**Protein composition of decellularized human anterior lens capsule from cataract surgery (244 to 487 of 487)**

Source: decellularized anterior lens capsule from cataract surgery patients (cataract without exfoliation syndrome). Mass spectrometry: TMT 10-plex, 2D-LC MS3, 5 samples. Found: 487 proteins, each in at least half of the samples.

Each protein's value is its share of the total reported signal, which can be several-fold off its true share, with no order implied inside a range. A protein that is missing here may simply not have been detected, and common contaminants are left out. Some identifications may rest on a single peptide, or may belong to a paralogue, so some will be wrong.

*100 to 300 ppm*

| gene name | description |
| --- | --- |
| ADAMTS17 | A disintegrin and metalloproteinase with thrombospondin motifs 17 |
| ALDH9A1 | 4-trimethylaminobutyraldehyde dehydrogenase |
| APOD | Apolipoprotein D |
| C17orf58 | UPF0450 protein C17orf58 |
| CHRD | Chordin |
| CRYBB1 | Beta-crystallin B1 |
| CXCL13 | C-X-C motif chemokine 13 |
| CXCL16 | C-X-C motif chemokine 16 |
| FAM20A | Pseudokinase FAM20A |
| FGF22 | Fibroblast growth factor 22 |
| GNB1 | Guanine nucleotide-binding protein G(I)/G(S)/G(T) subunit beta-1 |
| ITIH2 | Inter-alpha-trypsin inhibitor heavy chain H2 |
| LGI3 | Leucine-rich repeat LGI family member 3 |
| LMNB2 | Lamin-B2 |
| MACROH2A2 | Core histone macro-H2A.2 |
| NME2 | Nucleoside diphosphate kinase B |
| PARK7 | Parkinson disease protein 7 |
| PCOLCE2 | Procollagen C-endopeptidase enhancer 2 |
| PCYOX1 | Prenylcysteine oxidase 1 |
| PFKL | ATP-dependent 6-phosphofructokinase, liver type |
| PLA2G2A | Phospholipase A2, membrane associated |
| S100A6 | Protein S100-A6 |
| SEMA3G | Semaphorin-3G |
| SLC25A3 | Solute carrier family 25 member 3 |
| SLC2A1 | Solute carrier family 2, facilitated glucose transporter member 1 |
| SPARCL1 | SPARC-like protein 1 |
| TIMP1 | Metalloproteinase inhibitor 1 |
| VWA1 | von Willebrand factor A domain-containing protein 1 |
| WNT7A | Protein Wnt-7a |

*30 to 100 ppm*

| symbol | protein |
| --- | --- |
| ABHD14A | Protein ABHD14A |
| ADAMTS16 | A disintegrin and metalloproteinase with thrombospondin motifs 16 |
| AGPAT1 | 1-acyl-sn-glycerol-3-phosphate acyltransferase alpha |
| ALAD | Delta-aminolevulinic acid dehydratase |
| ALDH2 | Aldehyde dehydrogenase, mitochondrial |
| ALDOC | Fructose-bisphosphate aldolase C |
| ANXA7 | Annexin A7 |
| APP | Amyloid-beta precursor protein |
| AQP1 | Aquaporin-1 |
| ARR3 | Arrestin-C |
| ASS1 | Argininosuccinate synthase |
| ATP1B1 | Sodium/potassium-transporting ATPase subunit beta-1 |
| B4GAT1 | Beta-1,4-glucuronyltransferase 1 |
| BMP5 | Bone morphogenetic protein 5 |
| BMP7 | Bone morphogenetic protein 7 |
| BMPER | BMP-binding endothelial regulator protein |
| C1QB | Complement C1q subcomponent subunit B |
| CANX | Calnexin |
| CCDC3 | Coiled-coil domain-containing protein 3 |
| CCN2 | CCN family member 2 |
| CD55 | Complement decay-accelerating factor |
| CHST11 | Carbohydrate sulfotransferase 11 |
| CHST6 | Carbohydrate sulfotransferase 6 |
| CNN3 | Calponin-3 |
| COL26A1 | Collagen alpha-1(XXVI) chain |
| COL5A3 | Collagen alpha-3(V) chain |
| CONT_154 | (X81420) hair type II basic keratin |
| COX4I1 | Cytochrome c oxidase subunit 4 isoform 1, mitochondrial |
| CP | Ceruloplasmin |
| CPB2 | Carboxypeptidase B2 |
| CRYBA4 | Beta-crystallin A4 |
| CRYGD | Gamma-crystallin D |
| CS | Citrate synthase, mitochondrial |
| CTSC | Dipeptidyl peptidase 1 |
| DCT | L-dopachrome tautomerase |
| DDAH1 | N(G),N(G)-dimethylarginine dimethylaminohydrolase 1 |
| EIF4A1 | Eukaryotic initiation factor 4A-I |
| EPB41L2 | Band 4.1-like protein 2 |
| EPDR1 | Mammalian ependymin-related protein 1 |
| FBLN5 | Fibulin-5 |
| FLNB | Filamin-B |
| FREM1 | FRAS1-related extracellular matrix protein 1 |
| GAL3ST1 | Galactosylceramide sulfotransferase |
| GAL3ST4 | Galactose-3-O-sulfotransferase 4 |
| GALNT10 | Polypeptide N-acetylgalactosaminyltransferase 10 |
| GAS6 | Growth arrest-specific protein 6 |
| GGCT | Gamma-glutamylcyclotransferase |
| GM2A | Ganglioside GM2 activator |
| GSDMA | Gasdermin-A |
| H1-4 | Histone H1.4 |
| HEXB | Beta-hexosaminidase subunit beta |
| HNRNPA2B1 | Heterogeneous nuclear ribonucleoproteins A2/B1 |
| HNRNPH1 | Heterogeneous nuclear ribonucleoprotein H |
| HS3ST1 | Heparan sulfate glucosamine 3-O-sulfotransferase 1 |
| HS6ST1 | Heparan-sulfate 6-O-sulfotransferase 1 |
| HSPA5 | Endoplasmic reticulum chaperone BiP |
| IGFALS | Insulin-like growth factor-binding protein complex acid labile subunit |
| IGLC2 | Immunoglobulin lambda constant 2 |
| ITIH4 | Inter-alpha-trypsin inhibitor heavy chain H4 |
| LAMA4 | Laminin subunit alpha-4 |
| LDHB | L-lactate dehydrogenase B chain |
| LGALS3 | Galectin-3 |
| LOXL2 | Lysyl oxidase homolog 2 |
| LOXL4 | Lysyl oxidase homolog 4 |
| LTBP1 | Latent-transforming growth factor beta-binding protein 1 |
| LTBP3 | Latent-transforming growth factor beta-binding protein 3 |
| LYZ | Lysozyme C |
| MAMDC2 | MAM domain-containing protein 2 |
| MAN1A1 | Mannosyl-oligosaccharide 1,2-alpha-mannosidase IA |
| MMP19 | Matrix metalloproteinase-19 |
| MT-CO2 | Cytochrome c oxidase subunit 2 |
| NCCRP1 | F-box only protein 50 |
| NME3 | Nucleoside diphosphate kinase 3 |
| OLFM3 | Noelin-3 |
| PCMT1 | Protein-L-isoaspartate(D-aspartate) O-methyltransferase |
| PDGFA | Platelet-derived growth factor subunit A |
| PFN1 | Profilin-1 |
| PGAM1 | Phosphoglycerate mutase 1 |
| PKP1 | Plakophilin-1 |
| PLTP | Phospholipid transfer protein |
| PON1 | Serum paraoxonase/arylesterase 1 |
| PPP1CC | Serine/threonine-protein phosphatase PP1-gamma catalytic subunit |
| PRDX5 | Peroxiredoxin-5, mitochondrial |
| PRG4 | Proteoglycan 4 |
| PSAT1 | Phosphoserine aminotransferase |
| PSMA1 | Proteasome subunit alpha type-1 |
| PSMA3 | Proteasome subunit alpha type-3 |
| QPCT | Glutaminyl-peptide cyclotransferase |
| QSOX1 | Sulfhydryl oxidase 1 |
| R3HDML | Peptidase inhibitor R3HDML |
| RAB11A | Ras-related protein Rab-11A |
| RPS13 | Small ribosomal subunit protein uS15 |
| RPS3 | Small ribosomal subunit protein uS3 |
| RTBDN | Retbindin |
| SCPEP1 | Retinoid-inducible serine carboxypeptidase |
| SCUBE1 | Signal peptide, CUB and EGF-like domain-containing protein 1 |
| SELENBP1 | Methanethiol oxidase |
| SFN | 14-3-3 protein sigma |
| SFRP5 | Secreted frizzled-related protein 5 |
| SLC25A6 | ADP/ATP translocase 3 |
| SNED1 | Sushi, nidogen and EGF-like domain-containing protein 1 |
| SOSTDC1 | Sclerostin domain-containing protein 1 |
| SPOCK3 | Testican-3 |
| SPON1 | Spondin-1 |
| TGFB2 | Transforming growth factor beta-2 proprotein |
| TOR1A | Torsin-1A |
| TPM1 | Tropomyosin alpha-1 chain |
| TUBA4A | Tubulin alpha-4A chain |
| TUBB | Tubulin beta chain |
| UBA1 | Ubiquitin-like modifier-activating enzyme 1 |
| UBE2D3 | Ubiquitin-conjugating enzyme E2 D3 |
| UQCRC1 | Cytochrome b-c1 complex subunit 1, mitochondrial |
| VCP | Transitional endoplasmic reticulum ATPase |
| VDAC1 | Non-selective voltage-gated ion channel VDAC1 |
| WNT5A | Protein Wnt-5a |
| WNT5B | Protein Wnt-5b |
| WNT7B | Protein Wnt-7b |
| YWHAZ | 14-3-3 protein zeta/delta |
| ZFHX2 | Zinc finger homeobox protein 2 |

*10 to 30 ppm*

| symbol | protein name |
| --- | --- |
| ACP2 | Lysosomal acid phosphatase |
| ANXA11 | Annexin A11 |
| APMAP | Adipocyte plasma membrane-associated protein |
| ARL6IP5 | PRA1 family protein 3 |
| B3GALT5 | Beta-1,3-galactosyltransferase 5 |
| BCL2L13 | Bcl-2-like protein 13 |
| CCDC80 | Coiled-coil domain-containing protein 80 |
| CD47 | Leukocyte surface antigen CD47 |
| CFH | Complement factor H |
| CIRBP | Cold-inducible RNA-binding protein |
| COL8A2 | Collagen alpha-2(VIII) chain |
| COTL1 | Coactosin-like protein |
| CRY2 | Cryptochrome-2 |
| CTSV | Cathepsin L2 |
| EEF2 | Elongation factor 2 |
| EFEMP2 | EGF-containing fibulin-like extracellular matrix protein 2 |
| EMILIN3 | EMILIN-3 |
| EPHX1 | Epoxide hydrolase 1 |
| EPPK1 | Epiplakin |
| GDI2 | Rab GDP dissociation inhibitor beta |
| GLB1 | Beta-galactosidase |
| GLDC | Glycine dehydrogenase (decarboxylating), mitochondrial |
| GRB2 | Growth factor receptor-bound protein 2 |
| GSTP1 | Glutathione S-transferase P |
| H2AX | Histone H2AX |
| HNRNPA3 | Heterogeneous nuclear ribonucleoprotein A3 |
| HNRNPC | Heterogeneous nuclear ribonucleoproteins C1/C2 |
| HNRNPK | Heterogeneous nuclear ribonucleoprotein K |
| HNRNPU | Heterogeneous nuclear ribonucleoprotein U |
| HP | Haptoglobin |
| HS3ST3B1 | Heparan sulfate glucosamine 3-O-sulfotransferase 3B1 |
| HSP90B1 | Endoplasmin |
| HSPA2 | Heat shock-related 70 kDa protein 2 |
| HSPE1 | 10 kDa heat shock protein, mitochondrial |
| IGHG2 | Immunoglobulin heavy constant gamma 2 |
| IMMT | MICOS complex subunit MIC60 |
| LANCL1 | Glutathione S-transferase LANCL1 |
| MYH10 | Myosin-10 |
| NCAM1 | Neural cell adhesion molecule 1 |
| P4HB | Protein disulfide-isomerase |
| PCSK6 | Proprotein convertase subtilisin/kexin type 6 |
| PGRMC2 | Membrane-associated progesterone receptor component 2 |
| PPL | Periplakin |
| PTN | Pleiotrophin |
| RBP1 | Retinol-binding protein 1 |
| RPL7 | Large ribosomal subunit protein uL30 |
| RPS16 | Small ribosomal subunit protein uS9 |
| RPS2 | Small ribosomal subunit protein uS5 |
| SCUBE2 | Signal peptide, CUB and EGF-like domain-containing protein 2 |
| SOD1 | Superoxide dismutase [Cu-Zn] |
| SRD5A2 | 3-oxo-5-alpha-steroid 4-dehydrogenase 2 |
| ST6GALNAC4 | Alpha-N-acetyl-neuraminyl-2,3-beta-galactosyl-1,3-N-acetyl-galactosaminide alpha-2,6-sialyltransferase |
| TAGLN2 | Transgelin-2 |
| TGFB3 | Transforming growth factor beta-3 proprotein |
| TP53I13 | Tumor protein p53-inducible protein 13 |
| TPM3 | Tropomyosin alpha-3 chain |
| TUBB8B | Tubulin beta 8B |
| VIT | Vitrin |
| WIF1 | Wnt inhibitory factor 1 |
| YWHAB | 14-3-3 protein beta/alpha |
| YWHAE | 14-3-3 protein epsilon |

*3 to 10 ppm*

| gene | name |
| --- | --- |
| ARSG | Arylsulfatase G |
| ASPH | Aspartyl/asparaginyl beta-hydroxylase |
| CRTAC1 | Cartilage acidic protein 1 |
| ERLIN2 | Erlin-2 |
| HSP90AA1 | Heat shock protein HSP 90-alpha |
| HSP90AB1 | Heat shock protein HSP 90-beta |
| HSPD1 | 60 kDa heat shock protein, mitochondrial |
| IGFBP7 | Insulin-like growth factor-binding protein 7 |
| ITGA2B | Integrin alpha-IIb |
| MANBA | Beta-mannosidase |
| ME1 | NADP-dependent malic enzyme |
| MGARP | Protein MGARP |
| MYH14 | Myosin-14 |
| NTN3 | Netrin-3 |
| PCSK2 | Neuroendocrine convertase 2 |
| SERPINB1 | Leukocyte elastase inhibitor |
| THBS4 | Thrombospondin-4 |
| TOR2A | Torsin-2A |
| UQCRFS1 | Cytochrome b-c1 complex subunit Rieske, mitochondrial |

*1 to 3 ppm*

| gene | protein |
| --- | --- |
| ATP5F1C | ATP synthase F(1) complex subunit gamma, mitochondrial |
| ATP6V1A | V-type proton ATPase catalytic subunit A |
| COL2A1 | Collagen alpha-1(II) chain |
| GFAP | Glial fibrillary acidic protein |
| GSTM3 | Glutathione S-transferase Mu 3 |
| MACROH2A1 | Core histone macro-H2A.1 |
| MSN | Moesin |
| TUBB3 | Tubulin beta-3 chain |
| UGGT2 | UDP-glucose:glycoprotein glucosyltransferase 2 |
| VCL | Vinculin |

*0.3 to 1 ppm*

| symbol | description |
| --- | --- |
| ADGRA3 | Adhesion G protein-coupled receptor A3 |
| ANXA4 | Annexin A4 |
| AQP5 | Aquaporin-5 |
| PDIA6 | Protein disulfide-isomerase A6 |
| SLC5A3 | Sodium/myo-inositol cotransporter |
| TUBA1A | Tubulin alpha-1A chain |